== Proteins co-purifying with FAM134B oligomers captured by BiCAP from human HEK293T cells ==

FAM134B (gene RETREG1) is an ER membrane protein with a reticulon-homology domain that shapes ER sheets and acts as a receptor for ER-phagy, the selective autophagy of the endoplasmic reticulum. HEK293T cells were transfected with FAM134B fused to each of two non-fluorescent halves of the Venus protein. Only when two FAM134B copies meet does Venus reassemble and bind GFP-trap beads, so the pull-down enriches FAM134B dimers and clusters. The control pull-down came from cells expressing the two Venus halves without FAM134B.

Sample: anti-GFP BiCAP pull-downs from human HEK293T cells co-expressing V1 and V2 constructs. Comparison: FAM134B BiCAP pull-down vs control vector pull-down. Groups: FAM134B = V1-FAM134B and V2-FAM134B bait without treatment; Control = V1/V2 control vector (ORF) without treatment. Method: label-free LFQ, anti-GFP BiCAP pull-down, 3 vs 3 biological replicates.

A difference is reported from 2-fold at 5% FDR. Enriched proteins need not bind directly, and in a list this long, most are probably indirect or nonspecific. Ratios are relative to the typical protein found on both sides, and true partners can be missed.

Of 2459 proteins tested, 272 were enriched.

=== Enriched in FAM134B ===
Gene	Factor
MAP1LC3B2/MAP1LC3B/MAP1LC3A	230x
RETREG1	180x
GABARAP	160x
EI24	56x
ARL6IP1	53x
ATP13A1	48x
DNAJC11	47x
TMEM208	36x
CERS2	33x
SURF4	32x
ANO10	32x
GABARAPL2	27x
SLC30A7	26x
TRAM1	26x
EBP	21x
REEP3	20x
RER1	19x
TM9SF2	15x
BRI3BP	15x
POMGNT2	13x
SIGMAR1	13x
HACD3	12x
VDAC2	11x
YIPF5	11x
RFT1	11x
TMEM43	11x
SLC33A1	10x
LCLAT1	9.8x
SPTLC2	9.6x
NDC1	9.3x
ATP1B1	9x
ATP2A2	8.9x
FOXK1	8.4x
DPAGT1	8.2x
TM9SF3	8.2x
ARL6IP5	7.9x
FADS2	7.2x
NF1	6.9x
B3GAT3	6.9x
SOAT1	6.8x
DHCR7	6.6x
ACAD11	6.5x
PIGS	6.4x
RPS27A/UBA52/UBB/…	6.3x
ATP1A1	6.3x
ADGRL2	6.1x
SEC61A2	6.1x
AUP1	6x
CLPTM1L	6x
RTN3	6x
CEPT1	6x
DHCR24	5.9x
YIF1B	5.8x
STX5	5.7x
ICMT	5.5x
ABCB7	5.4x
PIGT	5.4x
RTN4	5.4x
TBL2	5.2x
FNDC3A	5.1x
TMCO1	5x
ALG6	4.9x
ATP1B3	4.9x
VDAC1	4.8x
STT3A	4.7x
DEGS1	4.7x
SCAMP4	4.6x
NPC1	4.5x
ALG1	4.5x
SSR3	4.5x
SPNS1	4.4x
SLC27A4	4.4x
EMC3	4.3x
IMMT	4.2x
SEC61A1	4.2x
SAMM50	4.1x
CISD2	4.1x
PIGK	4.1x
ALG10B/ALG10	4.1x
THEM6	4x
CYB5A	4x
DCAKD	4x
KDELR1	4x
CHCHD3	4x
UQCRH/UQCRHL	4x
EMC7	3.9x
TECR	3.9x
SPTLC1	3.9x
PREB	3.9x
PGRMC1	3.9x
RTN1	3.9x
TMEM33	3.8x
CHCHD6	3.8x
B4GAT1	3.7x
KDELR2	3.7x
FAR1	3.7x
SCD	3.7x
LBR	3.7x
RDH11	3.6x
ATP2B1	3.6x
MSMO1	3.6x
EMC8	3.5x
CYB5R1	3.5x
ATP5PD	3.5x
OSBPL8	3.4x
BTAF1	3.4x
STX18	3.4x
PAM16	3.4x
UFSP2	3.3x
SLC16A1	3.3x
LPCAT1	3.2x
VAPA	3.2x
FKBP8	3.2x
ESYT2	3.2x
RPN1	3.2x
CKAP4	3.2x
WASHC5	3.1x
SEC62	3.1x
MED23	3.1x
EXOC3	3.1x
PGRMC2	3.1x
HMOX2	3x
SCCPDH	3x
HM13	3x
WASHC4	3x
CIP2A	3x
CYC1	2.9x
NME7	2.9x
CPT1A	2.9x
ATG7	2.9x
SGPL1	2.9x
SYNGR2	2.9x
EMC1	2.9x
STAG2	2.9x
NCAPG2	2.9x
TELO2	2.8x
SACM1L	2.8x
SLC25A3	2.8x
ALDH3A2	2.8x
UQCR10	2.8x
SEC63	2.8x
CLN6	2.7x
TMTC3	2.7x
MAGT1	2.7x
ATR	2.7x
EDRF1	2.7x
TM9SF4	2.7x
OXA1L	2.7x
CDS2	2.6x
SEC61B	2.6x
ATP5PF	2.6x
COX15	2.6x
VAPB	2.6x
ATAD3B	2.6x
RALA	2.6x
RPN2	2.6x
AGPAT4	2.5x
LRRC59	2.5x
MTOR	2.5x
ESYT1	2.5x
HSD17B12	2.5x
COMT	2.5x
NAA35	2.5x
DNAJC19	2.5x
ATP5PO	2.5x
DDOST	2.5x
UTP20	2.5x
HEATR5A	2.5x
RAB35	2.4x
WFS1	2.4x
TARBP1	2.4x
SLMAP	2.4x
EXOC7	2.3x
SLC38A1	2.3x
ABHD12	2.3x
SPCS2	2.3x
SQLE	2.3x
ACSL3	2.3x
NCAPD3	2.3x
SRPRB	2.3x
TMEM97	2.3x
TUBGCP2	2.3x
BAIAP2L1	2.3x
FASTKD2	2.3x
ATP5F1D	2.3x
PTRH2	2.3x
HEATR1	2.2x
EMC2	2.2x
SRPRA	2.2x
TRRAP	2.2x
MTARC1	2.2x
KNTC1	2.2x
BET1	2.2x
HSD17B11	2.2x
TMX1	2.2x
TMEM201	2.2x
BIRC6	2.2x
PTGES2	2.2x
SLC2A1	2.2x
SFXN4	2.2x
PTPN1	2.2x
COA3	2.2x
RDH14	2.1x
NUP188	2.1x
PDXDC1	2.1x
PRKDC	2.1x
HSDL1	2.1x
TFB2M	2.1x
NELFB	2.1x
ABCC1	2.1x
PHB1	2.1x
GCN1	2.1x
NPTN	2.1x
ATP5F1EP2/ATP5F1E	2.1x
HACD2	2x
SSR1	2x
RAB18	2x
CYFIP2	2x
PI4KB	2x
ZW10	2x
ATP5F1B	2x
NCLN	2x
FANCD2	2x
CYP51A1	2x
ATP5F1A	2x
PRC1	2x

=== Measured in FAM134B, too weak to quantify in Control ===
Symbol	Replicates detected
FHAD1	3/3
GABARAPL1	3/3
REEP2	3/3
SELENOI	3/3
SLC35F1	3/3
TAPT1	3/3
UBP1	3/3
MT-ATP6	3/3
GPR89B/GPR89A	3/3
RECQL5	3/3
SLC39A14	3/3
POMT2	3/3
GJA1	3/3
RHBDD3	3/3
VKORC1	3/3
TRAM2	3/3
ATP5MF	3/3
SCAMP2	3/3
CERS6	3/3
TMEM161B	3/3
SLC30A5	3/3
ALG3	3/3
SLC30A6	3/3
DGAT1	3/3
ST7	3/3
GPAT4	3/3
YIPF3	3/3
MBOAT7	3/3
CERS5	3/3
MACO1	3/3
TMEM115	3/3
DERL2	3/3
GPR107	3/3
SETX	3/3
SLC35E1	3/3
PIGU	3/3
SLC19A2	3/3
TMEM192	3/3
FADS1	3/3
TOMM5	3/3
ZDHHC7	3/3
GOSR2	3/3
YIPF4	3/3
GGCX	3/3
WLS	3/3
KIAA2013	3/3

FAM134B itself ranks near the top, alongside the ATG8-family autophagy proteins LC3B, GABARAP, GABARAPL1 and GABARAPL2, which FAM134B binds through its LC3-interacting region. Other reticulon-homology or ER-shaping proteins such as ARL6IP1, REEP2 and REEP3 are also strongly enriched, together with many ER membrane enzymes and transporters. The bait was overexpressed and solubilised in detergent, so some ER membrane proteins may co-purify because they share the membrane rather than because they bind directly.